## Homo sapiens SRPK1 (SRSF protein kinase 1) (entries 1 to 260 of 782)

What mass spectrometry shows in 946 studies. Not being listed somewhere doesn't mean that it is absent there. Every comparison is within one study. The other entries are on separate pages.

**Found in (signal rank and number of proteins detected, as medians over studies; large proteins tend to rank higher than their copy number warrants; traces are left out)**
- LS180 cells [rank 700 of 11000 (1 study)]
- A549 cells (Homo sapiens with Simian adenovirus Y25 with Severe acute respiratory syndrome coronavirus 2) [rank 580 of 6400 (1 study)]
- H1792 cells [rank 400 of 2900 (1 study)]
- CuFi-5 cells [rank 450 of 3700 (1 study)]
- GP2d cells [rank 620 of 6200 (1 study)]
- SCC13 cells [rank 550 of 4400 (1 study)]
- KCNR cells [rank 830 of 8700 (1 study)]
- Flp-In T-REx 293 cells [rank 810 of 8300 (1 study)]
- OCI cells [rank 480 of 2900 (1 study)]
- Mast97 cells [rank 900 of 8700 (1 study)]
- lymphoma cell lines [rank 940 of 9100 (1 study)]
- MAST109 cells [rank 960 of 8700 (1 study)]
- KBM-7 cells [rank 900 of 7500 (1 study)]
- head and neck squamous cell carcinoma tumor [rank 1000 of 9200 (1 study)]
- imBMEP-A cells [rank 640 of 3500 (1 study)]
- NALM-6 cells [rank 1000 of 8100 (1 study)]
- colorectal cancer organoids [rank 900 of 6200 (3 studies, 640 to 1500)]
- stem cell-derived cerebral organoids [rank 920 of 5600 (1 study)]
- cultured cancer cells [rank 1100 of 8300 (1 study)]
- TIG-3 cells [rank 1000 of 6700 (1 study)]
- T-REx-293 cells [rank 1000 of 7100 (2 studies, 890 to 1200)]
- OECM-1 cells [rank 1000 of 6700 (1 study)]
- KG-1 cells [rank 1000 of 6000 (1 study)]
- Merkel cell carcinoma xenograft tumor (Homo sapiens with Mus musculus) [rank 1400 of 11000 (1 study)]
- LM3 cells [rank 1000 of 5300 (1 study)]
- LUHMES cells [rank 940 of 4700 (2 studies, 840 to 1100)]
- SEM cells [rank 1300 of 8100 (1 study)]
- activated CD4+ T cells [rank 840 of 3400 (1 study)]
- EOL-1 cells [rank 1100 of 5900 (1 study)]
- HEK293 Flp-In cells [rank 1300 of 8400 (1 study)]
- low-density neutrophils [rank 830 of 3200 (1 study)]
- JJN-3 cells [rank 1400 of 8400 (1 study)]
- MM6 cells [rank 1100 of 5900 (1 study)]
- K562 cells [rank 1200 of 5900 (23 studies, middle half 1100 to 1500)]
- LM2 cells [rank 1300 of 7400 (1 study)]
- H1299 cells [rank 1300 of 7300 (3 studies, 1300 to 2300)]
- cultured breast cell line [rank 1300 of 6900 (1 study)]
- HEK293 cells [rank 1200 of 5700 (48 studies, middle half 940 to 1400)]
- induced pluripotent stem cells [rank 1300 of 7200 (19 studies, middle half 1200 to 1700)]
- MFM223 and MDA-MB-231 cells [rank 1300 of 6900 (1 study)]
- Jurkat cells [rank 1300 of 6300 (16 studies, middle half 1200 to 1500)]
- tumor pericytes [rank 1200 of 5600 (1 study)]
- MKL-1 cells (Homo sapiens with Merkel cell polyomavirus) [rank 1000 of 3900 (1 study)]
- 293T cells (Homo sapiens with Severe acute respiratory syndrome coronavirus 2) [rank 1400 of 7600 (1 study)]
- PLB-985 cells [rank 1200 of 5900 (1 study)]
- THP-1 cells (Homo sapiens with Semliki Forest virus) [rank 1100 of 4900 (1 study)]
- BT-20 cells [rank 1300 of 6000 (2 studies, 1200 to 1300)]
- MDA-MB-231 cells [rank 1100 of 4700 (35 studies, middle half 900 to 1500)]
- cancer cell lines [rank 1400 of 6900 (2 studies, 1000 to 1700)]
- urothelial tumoroids [rank 1000 of 3800 (1 study)]
- iPSC-derived midbrain progenitor cells [rank 1300 of 6700 (1 study)]
- JSQ-3 cells [rank 940 of 3300 (1 study)]
- trophoblast stem cells [rank 1200 of 5200 (2 studies, 1100 to 1300)]
- SK-N-BE(2) cells (Homo sapiens with Human alphaherpesvirus 3) [rank 1200 of 5600 (1 study)]
- RKO cells [rank 1300 of 5900 (7 studies, 1000 to 1500)]
- LS174T cells [rank 1200 of 4700 (2 studies, 880 to 1400)]
- Mono-Mac-6 cells [rank 1300 of 6000 (1 study)]
- Patu-T cells [rank 890 of 2800 (1 study)]
- OV81.2 cells [rank 1400 of 7200 (1 study)]
- embryonic stem cells [rank 1400 of 7100 (6 studies, 1200 to 2300)]
- TEX cells [rank 1400 of 6800 (1 study)]
- PC-3 and PC-3M cells [rank 880 of 2600 (1 study)]
- HPDE cells [rank 860 of 2500 (1 study)]
- SKM-1 cells [rank 1300 of 6000 (1 study)]
- stratum corneum [rank 1000 of 3500 (1 study)]
- LS1034 cells [rank 1500 of 7900 (1 study)]
- HAP1 cells [rank 1500 of 7000 (12 studies, middle half 1000 to 1600)]
- C-28/I2 cells [rank 1100 of 3800 (1 study)]
- LP-1 cells [rank 1600 of 8100 (1 study)]
- K029A cells [rank 1400 of 6600 (1 study)]
- vertebra bone marrow [rank 1300 of 5400 (1 study)]
- OCI-AML2 cells [rank 1400 of 6100 (1 study)]
- low-grade serous ovarian cancer cells [rank 1000 of 3400 (1 study)]
- urothelial tumor cells [rank 1100 of 3700 (1 study)]
- iPSC-derived cardiomyocyte differentiation culture [rank 1200 of 4400 (1 study)]
- NCI-H1568 cells [rank 1500 of 7200 (1 study)]
- AC16 cells [rank 1400 of 6500 (2 studies, 1200 to 1600)]
- MEL202 R625G-DEG cells [rank 1600 of 7900 (1 study)]
- U937 cells [rank 1400 of 5800 (5 studies, 470 to 1500)]
- osteosarcoma cells [rank 1500 of 7100 (1 study)]
- MIA PaCa-2 cells [rank 1400 of 5600 (10 studies, middle half 1200 to 1500)]
- OE33 cells [rank 1200 of 4600 (2 studies, 1200 to 1300)]
- U1 cells (Homo sapiens with Human immunodeficiency virus 1) [rank 1500 of 6400 (1 study)]
- hematopoietic stem cells [rank 1100 of 3500 (1 study)]
- Panc 10.05 cells [rank 1400 of 5500 (1 study)]
- OCI-Ly1 cells [rank 1600 of 7900 (1 study)]
- ovarian clear cell carcinoma cells [rank 1400 of 6100 (1 study)]
- Flp-In 293 cells [rank 1600 of 7700 (1 study)]
- Expi293F cells [rank 1100 of 3400 (1 study)]
- SET-2 cells [rank 1400 of 5900 (1 study)]
- HEK293T cells [rank 1300 of 5300 (46 studies, middle half 1000 to 1600)]
- SK-N-BE(2) cells [rank 1500 of 6600 (2 studies, 1300 to 1700)]
- LX-2 cells [rank 1600 of 7300 (2 studies, 630 to 2500)]
- UT-7 cells [rank 1400 of 5900 (1 study)]
- PL45 cells [rank 930 of 2500 (1 study)]
- BE(2)-C cells [rank 1400 of 5400 (2 studies, 1100 to 1700)]
- 293T cells [rank 1400 of 5400 (2 studies)]
- A2780 cells [rank 1600 of 7300 (3 studies, 1000 to 1800)]
- SUIT-2 cells [rank 900 of 2300 (2 studies, 550 to 1300)]
- HL-60 cells [rank 1300 of 4600 (6 studies, 940 to 1600)]
- RS4;11 cells [rank 1500 of 5800 (1 study)]
- BLM cells [rank 1700 of 7700 (1 study)]
- JeKo-1 cells [rank 1400 of 5500 (1 study)]
- OCI-AML5 cells [rank 1500 of 5900 (1 study)]
- BT-549 cells [rank 1600 of 7000 (3 studies, 1600 to 2800)]
- SK-N-BE(2)-C cells [rank 1300 of 4700 (1 study)]
- KM12SM cells [rank 1600 of 6700 (1 study)]
- SQ20B cells [rank 1100 of 3200 (1 study)]
- HUVEC-CS cells [rank 1500 of 5900 (1 study)]
- KM12L4a cells [rank 1500 of 5600 (1 study)]
- EGI-1 cells [rank 1500 of 5800 (1 study)]
- H1688 cells [rank 920 of 2200 (1 study)]
- pluripotent stem cells [rank 1500 of 5600 (1 study)]
- ERα-CALUX cells [rank 1400 of 4700 (1 study)]
- PL-21 cells [rank 1500 of 5700 (1 study)]
- NCI-H2030 cells [rank 1500 of 5600 (2 studies, 1200 to 1800)]
- OPM-2 cells [rank 1800 of 8100 (1 study)]
- NCI-H1975 cells [rank 1500 of 5500 (2 studies, 1300 to 1600)]
- induced regulatory T cells [rank 1200 of 3500 (1 study)]
- HCT116 cells [rank 1500 of 5700 (29 studies, middle half 1300 to 1800)]
- A673 cells [rank 1600 of 5900 (2 studies, 940 to 2200)]
- MDA-MB-231-LM2 cells [rank 1500 of 5600 (1 study)]
- gastric cancer cell lines [rank 1800 of 7500 (1 study)]
- T-ALL cells [rank 1800 of 7500 (1 study)]
- Ramos cells [rank 1400 of 4500 (5 studies, 1200 to 2000)]
- SW48 cells [rank 1200 of 3400 (1 study)]
- GAMG cells [rank 1700 of 7000 (2 studies, 1700 to 1800)]
- keratinocytes [rank 1400 of 4600 (2 studies, 1200 to 1600)]
- Huh7 cells (Homo sapiens with MERS coronavirus) [rank 1700 of 6900 (1 study)]
- HEL92.1.7 cells [rank 1600 of 5800 (1 study)]
- SK-MEL-147 cells [rank 1900 of 8000 (1 study)]
- SU-DIPGXIII cells [rank 1100 of 2600 (1 study)]
- SU.86.86 cells [rank 1900 of 7900 (1 study)]
- HT-29 cells [rank 1800 of 7100 (6 studies, 1200 to 2900)]
- Ewing sarcoma cells [rank 1800 of 7300 (1 study)]
- SD-1 cells [rank 1600 of 5700 (1 study)]
- CD4+ T cells [rank 1900 of 7700 (2 studies, 1800 to 2000)]
- OV231 cells [rank 1800 of 7200 (1 study)]
- SUM159PT cells [rank 1600 of 5600 (5 studies, 1000 to 2900)]
- SW1463 cells [rank 2000 of 8600 (1 study)]
- HK-2 cells [rank 1400 of 4600 (2 studies, 830 to 2100)]
- T cells [rank 1400 of 4400 (5 studies, 1200 to 2700)]
- LPS141 cells [rank 1700 of 6600 (1 study)]
- NB4 cells [rank 1700 of 6000 (1 study)]
- HBEC3-KT cells [rank 1500 of 4600 (1 study)]
- PC-3 cells [rank 1600 of 5800 (10 studies, middle half 1400 to 1900)]
- U-87 MG cells [rank 1800 of 7400 (3 studies, 700 to 2500)]
- MKN cells [rank 1000 of 2200 (1 study)]
- colon organoids [rank 1600 of 5400 (2 studies, 1300 to 1900)]
- low-grade serous ovarian carcinoma cell lines [rank 1600 of 5500 (1 study)]
- HD-MB03 cells [rank 1400 of 4300 (2 studies, 1400 to 1500)]
- LNCaP AI cells [rank 1800 of 6700 (1 study)]
- WaGa cells (Homo sapiens with Merkel cell polyomavirus) [rank 1400 of 4200 (1 study)]
- T2 cells [rank 1500 of 4700 (1 study)]
- HMC3 cells [rank 2000 of 8100 (2 studies, 1200 to 2800)]
- H460 cells [rank 1500 of 4800 (2 studies, 1200 to 1800)]
- hTERT RPE-1 cells [rank 1900 of 7100 (3 studies, 1400 to 2300)]
- bronchial epithelial cells [rank 1600 of 5500 (1 study)]
- HT-1080 cells [rank 1600 of 5000 (5 studies, 1100 to 2800)]
- THP-1 cells [rank 1700 of 5500 (14 studies, middle half 1300 to 2000)]
- SKOV3-IP1 cells [rank 1800 of 6300 (1 study)]
- 22Rv1 cells [rank 1600 of 5200 (7 studies, 1100 to 2500)]
- HEK293A cells [rank 1500 of 4400 (1 study)]
- KMS-34 cells [rank 1500 of 4700 (1 study)]
- SIG-M5 cells [rank 1700 of 5800 (1 study)]
- lymphoblastoid cells [rank 1400 of 3600 (2 studies, 1200 to 1600)]
- KG-1a cells [rank 1700 of 6000 (1 study)]
- NCI-H23 cells [rank 1700 of 5400 (2 studies, 1400 to 2000)]
- pelvis bone marrow [rank 1700 of 5500 (1 study)]
- UM-UC-3 cells [rank 1500 of 4100 (2 studies, 1200 to 1700)]
- ML-2 cells [rank 1700 of 5800 (1 study)]
- SCaBER cells [rank 1700 of 5400 (1 study)]
- DLD-1 cells [rank 1500 of 4200 (8 studies, middle half 1300 to 1900)]
- ES-2 cells [rank 1600 of 4800 (1 study)]
- H4 cells [rank 1600 of 5100 (1 study)]
- pancreatic islets [rank 1600 of 4700 (1 study)]
- dermal lymphatic endothelial cells [rank 1600 of 4600 (1 study)]
- HaCaT cells [rank 2100 of 8400 (3 studies, 1800 to 3300)]
- KM12C cells [rank 1900 of 6800 (1 study)]
- MOLM-13 cells [rank 1600 of 4800 (4 studies, 1000 to 2100)]
- neural stem cells [rank 2100 of 8400 (2 studies, 2000 to 2200)]
- A549 cells (Homo sapiens with Human adenovirus C serotype 5) [rank 1700 of 5600 (1 study)]
- colon cancer cells [rank 1800 of 6100 (1 study)]
- A431/CCKBR cells [rank 1400 of 3500 (1 study)]
- A549 cells (Homo sapiens with Influenza A virus) [rank 2000 of 7100 (4 studies, 1800 to 2400)]
- D283 Med cells [rank 2300 of 9600 (1 study)]
- SW620 cells [rank 1900 of 6700 (4 studies, 1200 to 2700)]
- VCaP cells [rank 2000 of 7100 (1 study)]
- NCI-H929 cells [rank 2200 of 8500 (1 study)]
- HPNE cells [rank 1700 of 4900 (1 study)]
- CHP-212 cells [rank 1000 of 1900 (1 study)]
- Caco-2 cells (Homo sapiens with Severe acute respiratory syndrome coronavirus 2) [rank 1700 of 5100 (4 studies, 1100 to 2900)]
- giant cell tumor of bone cells [rank 2000 of 7000 (1 study)]
- SCC61 cells [rank 1400 of 3300 (1 study)]
- OVCAR-8 cells [rank 1900 of 6000 (1 study)]
- MDA-MB-468 cells [rank 2000 of 6700 (3 studies, 1600 to 2100)]
- N/TERT keratinocytes [rank 1700 of 4700 (1 study)]
- GSC456 glioblastoma stem cells [rank 2000 of 7000 (1 study)]
- A549 cells (Homo sapiens with Influenza B virus) [rank 1800 of 5300 (1 study)]
- triple-negative breast cancer cells [rank 1200 of 2300 (1 study)]
- H441 cells [rank 2100 of 7700 (2 studies, 1800 to 2400)]
- neuroblastoma cells [rank 1300 of 2700 (2 studies, 1100 to 1400)]
- RPE1 cells [rank 1500 of 3800 (4 studies, 1000 to 1600)]
- HPAF-II cells [rank 1500 of 3800 (2 studies, 1000 to 2000)]
- luminal progenitor cells [rank 1900 of 5800 (1 study)]
- HEK293T cells (Homo sapiens with Severe acute respiratory syndrome coronavirus 2) [rank 1800 of 5200 (1 study)]
- WM239A cells [rank 2100 of 7200 (1 study)]
- bronchial epithelial cells (Homo sapiens with Severe acute respiratory syndrome coronavirus 2) [rank 1800 of 5400 (1 study)]
- MRC-5 cells (Homo sapiens with Simian adenovirus Y25 with Severe acute respiratory syndrome coronavirus 2) [rank 1900 of 5900 (1 study)]
- 1321N1 cells [rank 2600 of 11000 (1 study)]
- induced hepatocytes [rank 1900 of 5900 (1 study)]
- bladder cancer cell lines [rank 1700 of 4900 (1 study)]
- T47D cells [rank 1800 of 5200 (6 studies, 290 to 2600)]
- patient-derived tumoroids [rank 2000 of 6600 (1 study)]
- Panc-1 cells [rank 1900 of 5900 (7 studies, 1000 to 3000)]
- HEL cells [rank 1800 of 5500 (1 study)]
- Caki-1 cells [rank 1400 of 3400 (1 study)]
- A549 cells (Homo sapiens with Severe acute respiratory syndrome coronavirus 2) [rank 1600 of 4100 (4 studies, 1200 to 2800)]
- MOLT-4 cells [rank 1900 of 5600 (2 studies, 1700 to 2100)]
- A375R cells [rank 1900 of 5600 (1 study)]
- organotypic epidermis [rank 2100 of 6700 (1 study)]
- HaCaT cells (Homo sapiens with Human alphaherpesvirus 1) [rank 1900 of 5800 (1 study)]
- MEG-01 cells [rank 2200 of 7300 (2 studies, 2000 to 2300)]
- U2OS cells [rank 2000 of 6400 (15 studies, middle half 1500 to 2500)]
- SeAx cells [rank 1500 of 3500 (1 study)]
- Huh7 xenograft tumor (Homo sapiens with Mus musculus) [rank 1700 of 4400 (1 study)]
- PEO1 cells [rank 2000 of 6300 (1 study)]
- SW480 cells [rank 2200 of 7400 (6 studies, 1300 to 2900)]
- ACHN cells [rank 1500 of 3400 (1 study)]
- bronchial epithelial cells (Homo sapiens with Severe acute respiratory syndrome-related coronavirus) [rank 1900 of 5400 (1 study)]
- brain endothelial cells [rank 2400 of 8500 (1 study)]
- trophectoderm-like cells [rank 2400 of 8600 (1 study)]
- OCI-AML3 cells [rank 1800 of 5100 (2 studies, 1700 to 2000)]
- Ewing sarcoma xenograft tumors (Homo sapiens with Mus musculus) [rank 1900 of 5600 (1 study)]
- NCI-H660 cells [rank 2500 of 9500 (1 study)]
- HCT-15 cells [rank 2000 of 5900 (2 studies, 620 to 3300)]
- prostate cancer cells [rank 2400 of 8400 (2 studies, 1900 to 2900)]
- CD34+ bone marrow cells [rank 1700 of 4100 (1 study)]
- ME-1 cells [rank 2000 of 5800 (1 study)]
- cholangiocytes [rank 2300 of 7500 (1 study)]
- Huh7 cells (Homo sapiens with Severe acute respiratory syndrome coronavirus 2) [rank 2000 of 5900 (2 studies, 1900 to 2100)]
- cortical organoids [rank 2100 of 6100 (1 study)]
- HepG2 cells [rank 2000 of 6000 (20 studies, middle half 1700 to 2400)]
- SUIT-2.028 cells [rank 1100 of 1700 (1 study)]
- SNU-C5 cells (Homo sapiens with Escherichia coli) [rank 2500 of 9100 (1 study)]
- DU145 cells [rank 2100 of 6200 (2 studies, 2000 to 2200)]
- aortic endothelial cells [rank 2500 of 8600 (1 study)]
- BxPC-3 cells [rank 1500 of 3300 (3 studies, 760 to 1500)]
- A431 cells [rank 2400 of 8000 (2 studies, 2100 to 2600)]
- KYSE-270 cells [rank 2400 of 8300 (1 study)]
- QBI-293 cells [rank 2200 of 7000 (1 study)]
- WM-266-4 cells [rank 1300 of 2500 (1 study)]
- HPAC cells [rank 1800 of 4300 (2 studies, 1200 to 2300)]
- colorectal tumor [rank 2100 of 6100 (3 studies, 990 to 3600)]
- sperm [rank 1900 of 5000 (5 studies, 600 to 3300)]
- RCC4 cells [rank 2100 of 6300 (1 study)]
- esophagus [rank 2100 of 5800 (3 studies, 1900 to 2800)]
- pancreatic cancer cells [rank 2100 of 6300 (3 studies, 1300 to 2700)]
- RPMI-8226 cells [rank 2100 of 6200 (2 studies, 1800 to 2500)]
- PeTa cells [rank 1600 of 3700 (1 study)]